GDPDL4 (Glycerophosphodiester phosphodiesterase GDPDL4) in Arabidopsis thaliana

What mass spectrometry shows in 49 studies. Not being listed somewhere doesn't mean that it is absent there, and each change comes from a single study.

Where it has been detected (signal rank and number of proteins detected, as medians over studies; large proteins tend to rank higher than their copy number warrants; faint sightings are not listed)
• leaf epidermis (Arabidopsis thaliana with Fusarium graminearum)  rank 310 of 3600 (1 study)
• leaf epidermis  rank 330 of 3700 (1 study)
• root  rank 520 of 5700 (6 studies, 430 to 1200)
• dry seed  rank 500 of 2800 (1 study)
• seed  rank 480 of 1400 (3 studies, 400 to 590)
• whole plant  rank 950 of 4800 (4 studies, 840 to 2400)
• cultured cells  rank 1000 of 5100 (2 studies, 960 to 1100)
• embryo  rank 680 of 1900 (1 study)
• seedling  rank 1200 of 4800 (14 studies, middle half 820 to 1600)
• rosette  rank 1200 of 3800 (3 studies, 920 to 1500)
• leaf  rank 1200 of 3100 (7 studies, 650 to 2100)
• shoot  rank 1600 of 4800 (4 studies, 860 to 2100)
• cell suspension culture  rank 2000 of 4800 (1 study)
• seedling (Arabidopsis thaliana with Actinacidiphila cocklensis)  rank 1600 of 2400 (1 study)
• seedling (Arabidopsis thaliana with Actinacidiphila bryophytorum)  rank 1600 of 2400 (1 study)

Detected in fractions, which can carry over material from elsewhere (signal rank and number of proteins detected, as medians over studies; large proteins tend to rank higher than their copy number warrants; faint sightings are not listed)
• cultured cells, clathrin-coated vesicles  rank 100 of 3400 (1 study)
• root, plasma membrane  rank 160 of 4800 (1 study)
• rosette, apoplast  rank 200 of 820 (1 study)
• hypocotyl, membranes  rank 210 of 910 (1 study)
• seed, polysomes  rank 510 of 5300 (1 study)
• seed, monosomes  rank 630 of 6300 (1 study)
• hypocotyl, cytosol  rank 520 of 2900 (1 study)
• leaf apoplast, apoplastic fluid (Arabidopsis thaliana with Albugo laibachii)  rank 490 of 2000 (1 study)
• leaf apoplast, apoplastic fluid  rank 480 of 1800 (1 study)

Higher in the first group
• Cvi-0 vs Col-0, imbibed seeds, monosomal fraction [seeds of Arabidopsis thaliana accession Cvi-0 vs seeds of Arabidopsis thaliana accession Col-0]: 2.4x (n=3)
• Cvi-0 vs Col-0, imbibed seeds, polysomal fraction [seeds of Arabidopsis thaliana accession Cvi-0 vs seeds of Arabidopsis thaliana accession Col-0]: 2x (n=3)
• nitrogen starvation vs control with nitrogen [Arabidopsis thaliana Col-0 plants]: 1.7x (n=4)
• nitrogen starvation vs control with nitrogen, in atg5 knockout [Arabidopsis thaliana plants]: 1.7x (n=4)
• nitrogen starvation vs control with nitrogen, in atg7 knockout [Arabidopsis thaliana plants]: 1.8x (n=4)
• nitrogen starvation vs control with nitrogen, in atg8 nine-gene mutant [Arabidopsis thaliana plants]: 1.7x (n=4)

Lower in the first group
• 48 h vs 26 h after imbibition [seeds of Arabidopsis thaliana Col-0]: 1.7x (n=3)